CHCHD10 S55L knock-in versus wild-type mouse heart: negative-mode phospholipids on control diet

CHCHD10 is a small protein of the mitochondrial intermembrane space. Mice carrying one copy of the S55L mutation, which corresponds to the human disease mutation S59L, develop a fatal mitochondrial cardiomyopathy driven by aggregation of the mutant protein and a mitochondrial integrated stress response. Hearts from 75-day-old heterozygous mutant and wild-type mice, all fed a control diet, were profiled by reversed-phase LC-MS in negative ion mode. This mode mainly detects phosphatidylglycerols (PG) and cardiolipins (CL), the precursor and end product of inner mitochondrial membrane cardiolipin synthesis.

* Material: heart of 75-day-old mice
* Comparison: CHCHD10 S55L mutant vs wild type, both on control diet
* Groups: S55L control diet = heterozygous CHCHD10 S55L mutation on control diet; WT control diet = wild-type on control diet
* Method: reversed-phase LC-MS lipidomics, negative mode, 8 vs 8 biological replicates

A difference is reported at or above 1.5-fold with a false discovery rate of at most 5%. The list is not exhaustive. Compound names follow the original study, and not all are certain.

Of 37 compounds tested, 9 were higher and 7 lower in “S55L control diet” than in “WT control diet”.

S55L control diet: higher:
molecule,fold,replicates agreeing
PG 36:5,9.4×,8/8
PG 34:3,9×,8/8
PG 36:3,8.1×,8/8
PG 36:2,6.6×,8/8
PG 38:2,3.8×,8/8
PG 42:9,1.9×,8/8
CL 71:4,1.7×,8/8
PG 40:6,1.6×,8/8
PG 40:8,1.6×,8/8

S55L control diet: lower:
compound,fold,replicates agreeing
CL 76:12,3.3×,8/8
PG 36:1,2.7×,8/8
CL 76:11,2.7×,8/8
CL 78:13,2.5×,8/8
CL 76:10,1.9×,8/8
CL 74:11,1.9×,8/8
PG 34:2,1.6×,8/8

Several phosphatidylglycerols, led by PG 36:5, PG 34:3, PG 36:3 and PG 36:2, are many-fold higher in mutant hearts. At the same time, highly unsaturated cardiolipins such as CL 76:12, CL 76:11 and CL 78:13 are lower, suggesting that cardiolipin synthesis or remodelling in the mitochondrial inner membrane is disturbed. The largest rises are in less abundant species.